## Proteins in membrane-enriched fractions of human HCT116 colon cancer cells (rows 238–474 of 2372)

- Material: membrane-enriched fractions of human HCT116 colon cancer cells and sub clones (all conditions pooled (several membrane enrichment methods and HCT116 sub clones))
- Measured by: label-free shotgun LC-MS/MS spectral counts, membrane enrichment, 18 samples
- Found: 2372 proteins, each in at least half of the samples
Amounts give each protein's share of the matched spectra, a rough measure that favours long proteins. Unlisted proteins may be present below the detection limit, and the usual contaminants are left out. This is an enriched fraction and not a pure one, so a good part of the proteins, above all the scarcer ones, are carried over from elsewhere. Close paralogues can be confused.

SND1: 0.095%, annotated in: cytoplasm and nucleus; RRBP1: 0.094%, detected in 17 of 18, annotated in: endoplasmic reticulum; COPA: 0.094%, annotated in: cytoplasm and Golgi; NOP2: 0.093%, annotated in: nucleus and nucleolus; RPL5: 0.093%, annotated in: cytoplasm and nucleus; SUPT16H: 0.093%, annotated in: nucleus and chromosome; CYC1: 0.092%, annotated in: mitochondrion; RARS1: 0.092%, annotated in: cytoplasm and cytosol; LARS1: 0.092%, annotated in: cytoplasm; SLC25A6: 0.092%, detected in 15 of 18, annotated in: mitochondrion and membrane; SLC25A24: 0.091%, annotated in: mitochondrion; TMED10: 0.091%, annotated in: endoplasmic reticulum and Golgi; PAICS: 0.091%; CALM1: 0.09%, annotated in: cytoplasm and cytoskeleton; UQCRB: 0.09%, annotated in: mitochondrion; STT3A: 0.09%, annotated in: endoplasmic reticulum; ABCC1: 0.09%, annotated in: cell membrane and basolateral cell membrane; RPL9: 0.09%, annotated in: cytoplasm; COX5A: 0.089%, annotated in: mitochondrion; EIF4G1: 0.089%, annotated in: cytoplasm and nucleus; MYL6: 0.089%; DHX15: 0.088%, annotated in: nucleus and nucleolus; CDCP1: 0.088%, annotated in: cell membrane and secreted.
RPL19: 0.088%, annotated in: cytoplasm; HSPA4: 0.087%, annotated in: cytoplasm; RAB11B: 0.087%, detected in 17 of 18, annotated in: recycling endosome membrane and cytoplasmic vesicle; H2AZ2: 0.087%, detected in 17 of 18, annotated in: nucleus and chromosome; HNRNPD: 0.087%, annotated in: nucleus and cytoplasm; SPTBN1: 0.087%, annotated in: cytoplasm and cytoskeleton; FLNB: 0.087%, annotated in: cytoplasm and cell cortex; LETM1: 0.086%, annotated in: mitochondrion; PDCD11: 0.086%, annotated in: nucleus and nucleolus; EFTUD2: 0.086%, annotated in: nucleus; CCT3: 0.086%, annotated in: cytoplasm; CCT2: 0.085%, annotated in: cytoplasm; ESYT2: 0.085%, annotated in: cell membrane and endoplasmic reticulum; CPOX: 0.085%, annotated in: mitochondrion; SHMT2: 0.085%, annotated in: mitochondrion and cytoplasm; NOLC1: 0.085%, detected in 14 of 18, annotated in: nucleus and nucleolus; OSBPL8: 0.085%, annotated in: endoplasmic reticulum and nucleus; CPT1A: 0.084%, annotated in: mitochondrion; NUP210: 0.084%, annotated in: nucleus and nuclear pore complex; TECR: 0.084%, detected in 17 of 18, annotated in: endoplasmic reticulum; SF3B3: 0.084%, annotated in: nucleus; RPS10: 0.084%, detected in 17 of 18, annotated in: cytoplasm and nucleus; EPHX1: 0.083%, annotated in: microsome membrane and endoplasmic reticulum.
STIP1: 0.083%, detected in 16 of 18, annotated in: cytoplasm and nucleus; OCIAD1: 0.083%, annotated in: endosome; FAM3C: 0.083%, annotated in: secreted and cytoplasmic vesicle; RAB14: 0.082%, annotated in: recycling endosome and early endosome membrane; LGALS3: 0.082%, annotated in: cytoplasm and nucleus; TUBA4A: 0.082%, annotated in: cytoplasm and cytoskeleton; RPL10A: 0.081%, annotated in: cytoplasm; SLC7A5: 0.081%, annotated in: apical cell membrane and cell membrane; CTNND1: 0.081%, annotated in: cell junction and adherens junction; HNRNPL: 0.081%, annotated in: nucleus and nucleoplasm; KPNB1: 0.08%, annotated in: cytoplasm and nucleus; SSRP1: 0.08%, detected in 12 of 18, annotated in: nucleus and nucleolus; PGD: 0.08%, annotated in: cytoplasm; SRRM2: 0.08%, detected in 17 of 18, annotated in: nucleus; OCIAD2: 0.08%, annotated in: endosome and mitochondrion; TMX1: 0.08%, annotated in: endoplasmic reticulum and mitochondrion; NDUFS1: 0.079%, annotated in: mitochondrion; SSR3: 0.079%, detected in 17 of 18, annotated in: endoplasmic reticulum; CHCHD3: 0.079%, annotated in: mitochondrion and cytoplasm; RPL27A: 0.079%, annotated in: cytoplasm; MKI67: 0.079%, detected in 14 of 18, annotated in: chromosome and nucleus; CCT5: 0.079%, annotated in: cytoplasm and cytoskeleton; AGPS: 0.079%, annotated in: peroxisome.
PDIA4: 0.078%, annotated in: endoplasmic reticulum and melanosome; PSMC2: 0.078%, annotated in: cytoplasm; NDUFA5: 0.078%, annotated in: mitochondrion; GART: 0.078%; HSD17B12: 0.077%, annotated in: endoplasmic reticulum; UQCRH: 0.077%, annotated in: mitochondrion; SEC22B: 0.077%, annotated in: endoplasmic reticulum and Golgi; MYH14: 0.077%; COX7A2: 0.077%, annotated in: mitochondrion; HADHA: 0.076%, annotated in: mitochondrion; RRS1: 0.076%, annotated in: nucleus and nucleolus; RPL35: 0.076%, annotated in: cytoplasm; CYB5B: 0.076%, annotated in: mitochondrion; SLC16A1: 0.075%, detected in 17 of 18, annotated in: cell membrane and basolateral cell membrane; SNRNP70: 0.075%, annotated in: nucleus and nucleoplasm; EGFR: 0.075%, detected in 17 of 18, annotated in: cell membrane and endoplasmic reticulum; CKB: 0.075%, annotated in: cytoplasm and cytosol; VAPB: 0.075%, annotated in: endoplasmic reticulum; AIFM1: 0.075%, detected in 17 of 18, annotated in: mitochondrion and cytoplasm; RPL23: 0.075%, annotated in: cytoplasm; SPTLC1: 0.075%, annotated in: endoplasmic reticulum; RUVBL1: 0.075%, annotated in: nucleus and nucleoplasm; ATP5PO: 0.075%, detected in 17 of 18, annotated in: mitochondrion.
DDX3X: 0.074%, annotated in: cell membrane and nucleus; SLC25A1: 0.074%, annotated in: mitochondrion; RPS14: 0.074%, annotated in: cytoplasm and nucleus; ITGA3: 0.074%, annotated in: cell membrane and cell projection; RAB10: 0.074%, annotated in: cytoplasmic vesicle membrane and Golgi; RPS26: 0.074%, detected in 15 of 18, annotated in: cytoplasm and cytosol; ATP5F1C: 0.073%, detected in 17 of 18, annotated in: mitochondrion; APEX1: 0.072%, annotated in: nucleus and nucleolus; GPI: 0.072%, annotated in: cytoplasm and secreted; CYB5R3: 0.072%, annotated in: endoplasmic reticulum and mitochondrion; LBR: 0.072%, annotated in: nucleus and endoplasmic reticulum; RPS27A: 0.071%, detected in 14 of 18, annotated in: cytoplasm and nucleus; NPEPPS: 0.071%, annotated in: cytoplasm and cytosol; PPP2R1A: 0.071%, annotated in: cytoplasm and nucleus; RPSA: 0.071%, annotated in: cell membrane and cytoplasm; ASPH: 0.071%, annotated in: endoplasmic reticulum and sarcoplasmic reticulum membrane; PLXNB2: 0.071%, annotated in: cell membrane; DHODH: 0.07%, annotated in: mitochondrion; ALYREF: 0.07%, annotated in: nucleus and cytoplasm; CFL1: 0.07%, annotated in: nucleus and cytoplasm; MYH10: 0.07%, detected in 17 of 18, annotated in: cell projection and lamellipodium; HK1: 0.07%, annotated in: mitochondrion and cytoplasm; RAN: 0.07%, annotated in: nucleus and cytoplasm.
IMPDH2: 0.07%, detected in 17 of 18, annotated in: cytoplasm and nucleus; PPP1CA: 0.07%, detected in 17 of 18, annotated in: cytoplasm and nucleus; DHRS7: 0.069%, detected in 17 of 18, annotated in: endoplasmic reticulum; TRIM25: 0.069%, annotated in: cytoplasm and stress granule; EIF3A: 0.069%, annotated in: cytoplasm; HSD17B4: 0.069%, detected in 16 of 18, annotated in: peroxisome; ALDH3A2: 0.069%, annotated in: microsome membrane and endoplasmic reticulum; RPS25: 0.069%, detected in 17 of 18, annotated in: cytoplasm; RPS19: 0.068%, annotated in: cytoplasm and nucleus; EMD: 0.068%, annotated in: nucleus; PDHB: 0.067%, detected in 15 of 18, annotated in: mitochondrion; AHNAK: 0.067%, detected in 17 of 18, annotated in: nucleus; TOR1AIP1: 0.067%, annotated in: nucleus; JUP: 0.066%, annotated in: cell junction and adherens junction; SMARCA5: 0.066%, annotated in: nucleus and chromosome; NSF: 0.066%, annotated in: cytoplasm; PRDX5: 0.066%, detected in 17 of 18, annotated in: mitochondrion and cytoplasm; RDH11: 0.065%, detected in 17 of 18, annotated in: endoplasmic reticulum; NCSTN: 0.065%, annotated in: membrane and cytoplasmic vesicle membrane; DARS1: 0.065%, annotated in: cytoplasm and cytosol; NARS1: 0.065%, detected in 17 of 18, annotated in: cytoplasm; PCNA: 0.065%, annotated in: nucleus; CYP51A1: 0.065%, annotated in: endoplasmic reticulum and microsome membrane.
ABCD3: 0.065%, annotated in: peroxisome; MLEC: 0.065%, annotated in: endoplasmic reticulum; RPL32: 0.065%, detected in 17 of 18, annotated in: cytoplasm; NDUFV1: 0.065%, annotated in: mitochondrion; RPS12: 0.064%, annotated in: cytoplasm and nucleus; RETSAT: 0.064%, detected in 17 of 18, annotated in: endoplasmic reticulum; LMAN1: 0.063%, annotated in: endoplasmic reticulum and Golgi; MOGS: 0.063%, annotated in: endoplasmic reticulum; CKAP5: 0.063%, annotated in: cytoplasm and cytoskeleton; HP1BP3: 0.063%, annotated in: nucleus and chromosome; PGRMC1: 0.063%, detected in 17 of 18, annotated in: microsome membrane and smooth endoplasmic reticulum membrane; EBNA1BP2: 0.063%, annotated in: nucleus and nucleolus; RHOG: 0.062%, annotated in: cell membrane; USO1: 0.062%, annotated in: cytoplasm and cytosol; RPL26: 0.062%, annotated in: cytoplasm; ANXA4: 0.062%, annotated in: zymogen granule membrane; SFN: 0.061%, detected in 17 of 18, annotated in: cytoplasm and nucleus; SLC2A1: 0.061%, annotated in: cell membrane and melanosome; DSP: 0.061%, annotated in: cell junction and desmosome; KHDRBS1: 0.061%, annotated in: nucleus and cytoplasm; ATP2B1: 0.061%, detected in 15 of 18, annotated in: cell membrane and basolateral cell membrane; TMX2: 0.06%, annotated in: endoplasmic reticulum and mitochondrion; MTCH2: 0.06%, detected in 17 of 18, annotated in: mitochondrion.
RPL28: 0.06%, annotated in: cytoplasm; STT3B: 0.06%, annotated in: endoplasmic reticulum; RAB18: 0.06%, annotated in: endoplasmic reticulum and Golgi; RPL35A: 0.06%, annotated in: cytoplasm; ATIC: 0.06%, annotated in: cytoplasm and cytosol; GSTP1: 0.06%, annotated in: cytoplasm and mitochondrion; DLAT: 0.06%, annotated in: mitochondrion; TRIM28: 0.06%, annotated in: nucleus; ATP1B3: 0.06%, annotated in: apical cell membrane and basolateral cell membrane; F11R: 0.06%, detected in 17 of 18, annotated in: cell junction and tight junction; PCBP1: 0.059%, annotated in: nucleus and cytoplasm; CISD2: 0.059%, annotated in: endoplasmic reticulum and mitochondrion; SGPL1: 0.059%, detected in 17 of 18, annotated in: endoplasmic reticulum; ERLIN1: 0.059%, annotated in: endoplasmic reticulum; MACROH2A1: 0.059%, annotated in: nucleus and chromosome; PSMC1: 0.059%, annotated in: cytoplasm and nucleus; RUVBL2: 0.059%, annotated in: nucleus and nucleoplasm; ASNS: 0.059%, detected in 16 of 18; SNRPD1: 0.058%, detected in 17 of 18, annotated in: cytoplasm and cytosol; XPO1: 0.058%, annotated in: cytoplasm and nucleus; HMGA1: 0.058%, detected in 16 of 18, annotated in: nucleus and chromosome; ZMPSTE24: 0.058%, detected in 17 of 18, annotated in: endoplasmic reticulum and nucleus; FSCN1: 0.058%, annotated in: cytoplasm and cytosol.
BANF1: 0.058%, annotated in: nucleus and chromosome; ANXA6: 0.058%, annotated in: cytoplasm and melanosome; RPL10: 0.057%, detected in 14 of 18, annotated in: cytoplasm; GTPBP4: 0.057%; FTSJ3: 0.057%, annotated in: nucleus and nucleolus; HADHB: 0.057%, annotated in: mitochondrion and endoplasmic reticulum; APRT: 0.057%, annotated in: cytoplasm; PRMT1: 0.057%, annotated in: nucleus and nucleoplasm; RANBP2: 0.057%, annotated in: nucleus and nuclear pore complex; AHCY: 0.057%, annotated in: cytoplasm and melanosome; NOP58: 0.057%, detected in 17 of 18, annotated in: nucleus and nucleolus; PCBP2: 0.056%, annotated in: nucleus and cytoplasm; SRPRB: 0.056%, detected in 17 of 18, annotated in: endoplasmic reticulum; CTNNB1: 0.056%, annotated in: cytoplasm and nucleus; SUSD2: 0.056%, detected in 15 of 18, annotated in: cell membrane; PCYOX1: 0.056%, detected in 17 of 18, annotated in: lysosome; RPS20: 0.056%, annotated in: cytoplasm; DNAJB1: 0.055%, annotated in: cytoplasm and nucleus; KARS1: 0.055%, annotated in: cytoplasm and cytosol; PDCD6IP: 0.055%, annotated in: cytoplasm and cytosol; GNB1: 0.055%; ADAR: 0.055%, detected in 17 of 18, annotated in: cytoplasm and nucleus; PRPF6: 0.055%, annotated in: nucleus and nucleoplasm.
SCARB2: 0.055%, detected in 16 of 18, annotated in: lysosome; RAP2B: 0.055%, detected in 17 of 18, annotated in: recycling endosome membrane; ABHD10: 0.055%, annotated in: mitochondrion; DDX27: 0.055%, annotated in: nucleus and nucleolus; TUBB4B: 0.055%, annotated in: cytoplasm and cytoskeleton; NME2: 0.055%, detected in 16 of 18, annotated in: cytoplasm and cell projection; HMGB1: 0.055%, detected in 16 of 18, annotated in: nucleus and chromosome; HNRNPF: 0.055%, detected in 17 of 18, annotated in: nucleus and nucleoplasm; RAB8A: 0.054%, detected in 17 of 18, annotated in: cell membrane and Golgi; USP5: 0.054%, detected in 16 of 18, annotated in: cytoplasm and stress granule; MAOB: 0.054%, annotated in: mitochondrion; ATP5PF: 0.054%, detected in 17 of 18, annotated in: mitochondrion; PTRH2: 0.054%, annotated in: mitochondrion; CAV1: 0.054%, annotated in: Golgi and cell membrane; MVP: 0.054%, annotated in: cytoplasm and nucleus; MYO1D: 0.053%, annotated in: cytoplasm and perikaryon; ALDH18A1: 0.053%, annotated in: mitochondrion; COMT: 0.053%, annotated in: cytoplasm and cell membrane; EIF2S3: 0.053%, annotated in: cytoplasm and cytosol; SLC25A13: 0.053%, detected in 16 of 18; H1-3: 0.053%, detected in 10 of 18, annotated in: nucleus and chromosome; LONP1: 0.053%, annotated in: mitochondrion; MYO1B: 0.053%.
DHX30: 0.053%, annotated in: cytoplasm and mitochondrion; CHD4: 0.053%, annotated in: nucleus and cytoplasm; ARCN1: 0.053%, annotated in: cytoplasm and Golgi; MTHFD1L: 0.053%, annotated in: mitochondrion; RPS7: 0.053%, annotated in: cytoplasm and cytoskeleton; TIMM44: 0.053%, annotated in: mitochondrion; ATP1B1: 0.052%, annotated in: cell membrane and apical cell membrane.